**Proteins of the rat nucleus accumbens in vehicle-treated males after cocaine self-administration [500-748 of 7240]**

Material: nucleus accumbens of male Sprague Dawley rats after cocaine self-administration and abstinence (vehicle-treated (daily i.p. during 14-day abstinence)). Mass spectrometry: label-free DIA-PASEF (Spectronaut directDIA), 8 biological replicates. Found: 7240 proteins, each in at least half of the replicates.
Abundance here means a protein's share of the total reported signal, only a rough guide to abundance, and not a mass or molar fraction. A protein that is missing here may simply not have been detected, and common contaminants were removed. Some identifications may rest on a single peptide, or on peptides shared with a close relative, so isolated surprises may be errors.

| Rank | Gene | Protein | Amount (ppm) |
| --- | --- | --- | --- |
| 500 | Capzb | F-actin-capping protein subunit beta | 310 |
| 501 | Gls | Glutaminase kidney isoform, mitochondrial | 310 |
| 502 | Uqcrq | Cytochrome b-c1 complex subunit 8 | 310 |
| 503 | Ranbp1 | RAN binding protein 1 | 310 |
| 504 | Asrgl1 | Isoaspartyl peptidase/L-asparaginase | 310 |
| 505 | Scamp5 | Secretory carrier-associated membrane protein 5 | 300 |
| 506 | Nipsnap1 | Nipsnap homolog 1 | 300 |
| 507 | Zc3h12b | Zinc finger CCCH-type containing 12B | 300 |
| 508 | Pea15 | Astrocytic phosphoprotein PEA-15 | 300 |
| 509 | Slc2a1 | Solute carrier family 2, facilitated glucose transporter member 1 | 300 |
| 510 | Gnaq | Guanine nucleotide-binding protein subunit alpha | 300 |
| 511 | Get3 | ATPase Get3 | 300 |
| 512 | Mt-nd3 | NADH-ubiquinone oxidoreductase chain 3 | 300 |
| 513 | Afdn | Afadin | 300 |
| 514 | Eef1b2 | Elongation factor 1-beta | 300 |
| 515 | Gja1 | Gap junction alpha-1 protein | 300 |
| 516 | Prkcg | Protein kinase C gamma type | 300 |
| 517 | Th | Tyrosine 3-monooxygenase | 300 |
| 518 | Tmod2 | Tropomodulin-2 | 300 |
| 519 | C3 | Complement C3 | 300 |
| 520 | Dync1h1 | Cytoplasmic dynein 1 heavy chain 1 | 300 |
| 521 | Ndufs4 | NADH dehydrogenase [ubiquinone] iron-sulfur protein 4, mitochondrial | 300 |
| 522 | Pank1 | Pantothenate kinase 1 | 300 |
| 523 | Cox5a | Cytochrome c oxidase subunit 5A, mitochondrial | 300 |
| 524 | Ahcy | Adenosylhomocysteinase | 300 |
| 525 | Rpl18 | Large ribosomal subunit protein eL18 | 300 |
| 526 | Cyrib | CYFIP related Rac1 interactor B | 300 |
| 527 | Cmpk1 | UMP-CMP kinase | 300 |
| 528 | Vat1l | Vesicle amine transport 1-like | 300 |
| 529 | Ndufb5 | NADH dehydrogenase [ubiquinone] 1 beta subcomplex subunit 5, mitochondrial | 300 |
| 530 | Pitpnb | Phosphatidylinositol transfer protein beta isoform | 300 |
| 531 | Nfasc | Neurofascin | 300 |
| 532 | Pgrmc1 | Membrane-associated progesterone receptor component 1 | 300 |
| 533 | Icam5 | Intercellular adhesion molecule 5 | 290 |
| 534 | Rps18 | Small ribosomal subunit protein uS13 | 290 |
| 535 | Gstp1 | Glutathione S-transferase P | 290 |
| 536 | Acad10 | Aldehyde dehydrogenase 2 family member | 290 |
| 537 | Atp6v1g2 | V-type proton ATPase subunit G | 290 |
| 538 | Ndufa3 | NADH dehydrogenase [ubiquinone] 1 alpha subcomplex subunit 3 | 290 |
| 539 | Gls2 | glutaminase | 290 |
| 540 | Eno1l3 | phosphopyruvate hydratase | 290 |
| 541 | Ahcyl1 | Adenosylhomocysteinase-like 1 | 290 |
| 542 | Gsto1 | Glutathione S-transferase omega-1 | 290 |
| 543 | Acbd3 | Acyl-CoA binding domain containing 3 | 290 |
| 544 | Cplx2 | Complexin-2 | 290 |
| 545 | Apmap | Adipocyte plasma membrane-associated protein | 290 |
| 546 | Arglu1 | Arginine and glutamate-rich protein 1 | 290 |
| 547 | Cd81 | Tetraspanin | 290 |
| 548 | Ndufs7 | NADH dehydrogenase [ubiquinone] iron-sulfur protein 7, mitochondrial | 290 |
| 549 | Blvrb | Biliverdin reductase B | 290 |
| 550 | Atp6v1d | V-type proton ATPase subunit D | 290 |
| 551 | Tenm2 | Teneurin-2 | 290 |
| 552 | Septin2 | Septin-2 | 280 |
| 553 | Ndufa12 | NADH dehydrogenase [ubiquinone] 1 alpha subcomplex subunit 12 | 280 |
| 554 | Ddx5 | Probable ATP-dependent RNA helicase DDX5 | 280 |
| 555 | Nav1 | Neuron navigator 1 | 280 |
| 556 | Rab35 | Ras-related protein Rab-35 | 280 |
| 557 | Arpc1a | Actin-related protein 2/3 complex subunit 1A | 280 |
| 558 | Oxct1 | Succinyl-CoA:3-ketoacid coenzyme A transferase 1, mitochondrial | 280 |
| 559 | Rpl13 | Large ribosomal subunit protein eL13 | 280 |
| 560 | Anp32b | Acidic leucine-rich nuclear phosphoprotein 32 family member B | 280 |
| 561 | Uso1 | General vesicular transport factor p115 | 280 |
| 562 | Tmem132a | Transmembrane protein 132A | 280 |
| 563 | Hnrnpab | Heterogeneous nuclear ribonucleoprotein A/B | 280 |
| 564 | Mical3 | F-actin monooxygenase | 280 |
| 565 | Nrip3 | Nuclear receptor interacting protein 3 | 280 |
| 566 | Hspb9 | Heat shock protein family B (small) member 9 | 280 |
| 567 | Rnh1 | Ribonuclease inhibitor | 280 |
| 568 | Fkbp3 | peptidylprolyl isomerase | 280 |
| 569 | Stim1 | Stromal interaction molecule 1 | 280 |
| 570 | Smarcc1 | SWI/SNF related, matrix associated, actin dependent regulator of chromatin, subfamily c, member 1 | 280 |
| 571 | Fxyd1 | Phospholemman | 280 |
| 572 | Decr1 | 2,4-dienoyl-CoA reductase [(3E)-enoyl-CoA-producing], mitochondrial | 280 |
| 573 | Kif3b | Kinesin-like protein | 280 |
| 574 | Dpysl3 | Dihydropyrimidinase-related protein 3 | 280 |
| 575 | Atp5mf | ATP synthase F(0) complex subunit f, mitochondrial | 280 |
| 576 | Gatb | Glutamyl-tRNA(Gln) amidotransferase subunit B, mitochondrial | 280 |
| 577 | Cct7 | T-complex protein 1 subunit eta | 280 |
| 578 | H1f2 | H1.2 linker histone, cluster member | 280 |
| 579 | Psat1 | Phosphoserine aminotransferase | 280 |
| 580 | Prkcsh | Glucosidase 2 subunit beta | 280 |
| 581 | Napg | Gamma-soluble NSF attachment protein | 280 |
| 582 | Apool | MICOS complex subunit | 280 |
| 583 | Tpr | Nucleoprotein TPR | 280 |
| 584 | Negr1 | Neuronal growth regulator 1 | 270 |
| 585 | Actr2 | Actin-related protein 2 | 270 |
| 586 | Pck2 | phosphoenolpyruvate carboxykinase (GTP) | 270 |
| 587 | Adcy9 | adenylate cyclase | 270 |
| 588 | Actr1a | Alpha-centractin | 270 |
| 589 | Cotl1 | Coactosin-like protein | 270 |
| 590 | Rps10 | Small ribosomal subunit protein eS10 | 270 |
| 591 | Lgi1 | Leucine-rich glioma-inactivated protein 1 | 270 |
| 592 | Opcml | Opioid-binding protein/cell adhesion molecule | 270 |
| 593 | Ndufa11 | NADH dehydrogenase [ubiquinone] 1 alpha subcomplex subunit 11 | 270 |
| 594 | Atp8a1 | Phospholipid-transporting ATPase | 270 |
| 595 | Rps16 | Small ribosomal subunit protein uS9 | 270 |
| 596 | Gnaz | Guanine nucleotide-binding protein G(z) subunit alpha | 270 |
| 597 | Psd3 | Pleckstrin and Sec7 domain containing 3 | 270 |
| 598 | Npepps | Aminopeptidase | 270 |
| 599 | Actn1 | Alpha-actinin-1 | 270 |
| 600 | A1m | Alpha-1-macroglobulin | 270 |
| 601 | Fabp3 | Fatty acid-binding protein, heart | 270 |
| 602 | Slc12a5 | Solute carrier family 12 member 5 | 270 |
| 603 | Bcat1 | Branched-chain-amino-acid aminotransferase, cytosolic | 270 |
| 604 | Atp1b3 | Sodium/potassium-transporting ATPase subunit beta-3 | 270 |
| 605 | Ldhal6b | L-lactate dehydrogenase | 270 |
| 606 | Cadm3 | Cell adhesion molecule 3 | 270 |
| 607 | Add2 | Adducin 2 | 260 |
| 608 | Smarcc2 | SWI/SNF related, matrix associated, actin dependent regulator of chromatin, subfamily c, member 2 | 260 |
| 609 | Kif21a | Kinesin family member 21A | 260 |
| 610 | Tufm | Elongation factor Tu, mitochondrial | 260 |
| 611 | Ddb1 | DNA damage-binding protein 1 | 260 |
| 612 | Rab6a | Ras-related protein Rab-6A | 260 |
| 613 | Cisd1 | CDGSH iron-sulfur domain-containing protein 1 | 260 |
| 614 | Epm2a | Laforin | 260 |
| 615 | Uqcrh | Cytochrome b-c1 complex subunit 6, mitochondrial | 260 |
| 616 | Mapre1 | Microtubule-associated protein RP/EB family member 1 | 260 |
| 617 | Trappc2l | Trafficking protein particle complex subunit 2-like protein | 260 |
| 618 | Ank3 | Ankyrin 3 | 260 |
| 619 | Rap2a | Ras-related protein Rap-2 | 260 |
| 620 | Rapgef2 | Rap guanine nucleotide exchange factor 2 | 260 |
| 621 | Plxnb1 | Plexin B1 | 260 |
| 622 | Tgfb1 | Transforming growth factor beta-1 proprotein | 260 |
| 623 | Tnpo1 | Transportin 1 | 260 |
| 624 | Hnrnph1 | Heterogeneous nuclear ribonucleoprotein H1 | 260 |
| 625 | Gria2 | Glutamate receptor 2 | 260 |
| 626 | Huwe1 | E3 ubiquitin-protein ligase HUWE1 | 260 |
| 627 | Fis1 | Mitochondrial fission 1 protein | 260 |
| 628 | Tpt1 | Translationally-controlled tumor protein | 260 |
| 629 | Acp1 | Low molecular weight phosphotyrosine protein phosphatase | 260 |
| 630 | Ddah1 | N(G),N(G)-dimethylarginine dimethylaminohydrolase 1 | 260 |
| 631 | Pnma8a | PNMA family member 8A | 250 |
| 632 | Myo1d | Unconventional myosin-Id | 250 |
| 633 | Rps14 | Small ribosomal subunit protein uS11 | 250 |
| 634 | Hnrnpa1 | Heterogeneous nuclear ribonucleoprotein A1 | 250 |
| 635 | Hebp1 | Heme-binding protein 1 | 250 |
| 636 | Rps5 | Small ribosomal subunit protein uS7 | 250 |
| 637 | Srgap3 | SLIT-ROBO Rho GTPase activating protein 3 | 250 |
| 638 | Cadm2 | Cell adhesion molecule 2 | 250 |
| 639 | Birc6 | Baculoviral IAP repeat-containing 6 | 250 |
| 640 | Kars1 | Lysine--tRNA ligase | 250 |
| 641 | Eif5a | Eukaryotic translation initiation factor 5A-1 | 250 |
| 642 | Rps3 | Small ribosomal subunit protein uS3 | 250 |
| 643 | Rufy3 | RUN and FYVE domain containing 3 | 250 |
| 644 | Arl6 | ADP-ribosylation factor-like protein 6 | 250 |
| 645 | Nefh | Neurofilament heavy chain | 250 |
| 646 | Srsf1 | Serine/arginine-rich splicing factor 1 | 250 |
| 647 | Cndp2 | Cytosolic non-specific dipeptidase | 250 |
| 648 | Rpl6 | Large ribosomal subunit protein eL6 | 250 |
| 649 | Impa1 | Inositol monophosphatase 1 | 250 |
| 650 | Dnm1l | Dynamin-1-like protein | 250 |
| 651 | Hibadh | 3-hydroxyisobutyrate dehydrogenase, mitochondrial | 250 |
| 652 | Ivd | Isovaleryl-CoA dehydrogenase, mitochondrial | 250 |
| 653 | Rps13 | Small ribosomal subunit protein uS15 | 250 |
| 654 | Apoo | MICOS complex subunit | 250 |
| 655 | Myo5a | Myosin VA | 250 |
| 656 | Ndufa13 | NADH dehydrogenase [ubiquinone] 1 alpha subcomplex subunit 13 | 250 |
| 657 | Cct2 | T-complex protein 1 subunit beta | 250 |
| 658 | Mtch2 | Mitochondrial carrier 2 | 250 |
| 659 | H2ax | Histone H2A | 250 |
| 660 | Pgrmc2 | Membrane-associated progesterone receptor component 2 | 250 |
| 661 | Lmna | Lamin A/C | 250 |
| 662 | Ppm1g | Protein phosphatase 1G | 250 |
| 663 | Map2k6 | mitogen-activated protein kinase kinase | 250 |
| 664 | Eif3c | Eukaryotic translation initiation factor 3 subunit C | 250 |
| 665 | Kdsr | 3-dehydrosphinganine reductase | 250 |
| 666 | Cend1 | Cell cycle exit and neuronal differentiation protein 1 | 250 |
| 667 | Scn2b | Sodium channel regulatory subunit beta-2 | 240 |
| 668 | Nsfl1c | NSFL1 cofactor p47 | 240 |
| 669 | Dlg1 | Discs large MAGUK scaffold protein 1 | 240 |
| 670 | Rapgef4 | Rap guanine nucleotide exchange factor 4 | 240 |
| 671 | Hsp90b1 | Endoplasmin | 240 |
| 672 | Cct4 | T-complex protein 1 subunit delta | 240 |
| 673 | Cnn3 | Calponin-3 | 240 |
| 674 | Coro1b | Coronin | 240 |
| 675 | Comt | Catechol O-methyltransferase | 240 |
| 676 | Hdhd3 | Haloacid dehalogenase-like hydrolase domain-containing protein 3 | 240 |
| 677 | Tbcb | Tubulin folding cofactor B | 240 |
| 678 | Rtn4 | Reticulon-4 | 240 |
| 679 | Crip2 | Cysteine-rich protein 2 | 240 |
| 680 | Ndufc2 | NADH dehydrogenase [ubiquinone] 1 subunit C2 | 240 |
| 681 | Rras | Ras-related protein R-Ras | 240 |
| 682 | Itpa | Inosine triphosphate pyrophosphatase | 240 |
| 683 | Gnb4 | Guanine nucleotide-binding protein subunit beta-4 | 240 |
| 684 | Oxr1 | Oxidation resistance protein 1 | 240 |
| 685 | Calb2 | Calretinin | 240 |
| 686 | Mpc2 | Mitochondrial pyruvate carrier 2 | 240 |
| 687 | Rab14 | Ras-related protein Rab-14 | 240 |
| 688 | Tmem201 | Transmembrane protein 201 | 240 |
| 689 | Desi1 | Desumoylating isopeptidase 1 | 240 |
| 690 | Aldh6a1 | Methylmalonate-semialdehyde/malonate-semialdehyde dehydrogenase [acylating], mitochondrial | 240 |
| 691 | Trappc3 | Trafficking protein particle complex subunit 3 | 240 |
| 692 | Pdhx | Dihydrolipoamide acetyltransferase component of pyruvate dehydrogenase complex | 240 |
| 693 | Matr3 | Matrin 3 | 240 |
| 694 | Gphn | Gephyrin | 240 |
| 695 | Sf3b3 | Splicing factor 3B subunit 3 | 240 |
| 696 | Gemin4 | Gem (nuclear organelle) associated protein 4 | 240 |
| 697 | Pkml1 | Pyruvate kinase | 240 |
| 698 | Rad23b | UV excision repair protein RAD23 homolog B | 240 |
| 699 | Kpnb1 | Importin subunit beta-1 | 240 |
| 700 | Hist2h3c2 | Histone H3 | 240 |
| 701 | Usp11 | Ubiquitin carboxyl-terminal hydrolase 11 | 240 |
| 702 | Ppp2r2a | Serine/threonine-protein phosphatase 2A 55 kDa regulatory subunit B alpha isoform | 240 |
| 703 | Dtna | Dystrobrevin | 240 |
| 704 | Igdcc4 | Immunoglobulin superfamily, DCC subclass, member 4 | 230 |
| 705 | Cpne5 | Copine 5 | 230 |
| 706 | Kif5a | Kinesin family member 5A | 230 |
| 707 | Pigk | GPI-anchor transamidase | 230 |
| 708 | Glrx | Glutaredoxin-1 | 230 |
| 709 | Snx18 | Sorting nexin | 230 |
| 710 | Pcdh10 | Protocadherin 10 | 230 |
| 711 | Arpp19 | cAMP-regulated phosphoprotein 19 | 230 |
| 712 | Psmb7 | Proteasome subunit beta type-7 | 230 |
| 713 | Exoc7 | Exocyst complex component 7 | 230 |
| 714 | Rbm42 | RNA-binding protein 42 | 230 |
| 715 | Pdpr | Pyruvate dehydrogenase phosphatase regulatory subunit | 230 |
| 716 | Myh10 | Myosin heavy chain 10 | 230 |
| 717 | Bcas1 | Brain enriched myelin associated protein 1 | 230 |
| 718 | Slc38a3 | Sodium-coupled neutral amino acid transporter 3 | 230 |
| 719 | Sh3glb2 | Endophilin-B2 | 230 |
| 720 | Ddt | D-dopachrome decarboxylase | 230 |
| 721 | Maoa | Amine oxidase | 230 |
| 722 | Actn2 | Actinin alpha 2 | 230 |
| 723 | Syngr3 | Synaptogyrin 3 | 230 |
| 724 | Sgip1 | SH3-containing GRB2-like protein 3-interacting protein 1 | 220 |
| 725 | Letm1 | Mitochondrial proton/calcium exchanger protein | 220 |
| 726 | Stub1 | E3 ubiquitin-protein ligase CHIP | 220 |
| 727 | Ppp1ca | Serine/threonine-protein phosphatase PP1-alpha catalytic subunit | 220 |
| 728 | Sfxn1 | Sidoreflexin | 220 |
| 729 | Fabp5 | Fatty acid-binding protein 5 | 220 |
| 730 | Ctsd | Cathepsin D | 220 |
| 731 | Ank2 | Ankyrin 2 | 220 |
| 732 | Nacad | NAC alpha domain containing | 220 |
| 733 | Gsn | Gelsolin | 220 |
| 734 | Tars1 | threonine--tRNA ligase | 220 |
| 735 | Hnrnpl | Heterogeneous nuclear ribonucleoprotein L | 220 |
| 736 | Mapre2 | Microtubule-associated protein RP/EB family member 2 | 220 |
| 737 | Prdx4 | Peroxiredoxin-4 | 220 |
| 738 | Isyna1 | Inositol-3-phosphate synthase 1 | 220 |
| 739 | Ncoa5 | Nuclear receptor coactivator 5 | 220 |
| 740 | Anxa5 | Annexin A5 | 220 |
| 741 | Nckap1 | Nck-associated protein 1 | 220 |
| 742 | Purb | Transcriptional regulator protein Pur-beta | 220 |
| 743 | Gpt | Alanine aminotransferase 1 | 220 |
| 744 | Cttn | Cortactin | 220 |
| 745 | Enpp6 | Glycerophosphocholine cholinephosphodiesterase ENPP6 | 220 |
| 746 | Sfpq | Splicing factor proline and glutamine rich | 220 |
| 747 | Ndufb8 | NADH dehydrogenase [ubiquinone] 1 beta subcomplex subunit 8, mitochondrial | 220 |
| 748 | Amigo3 | Amphoterin-induced protein 3 | 220 |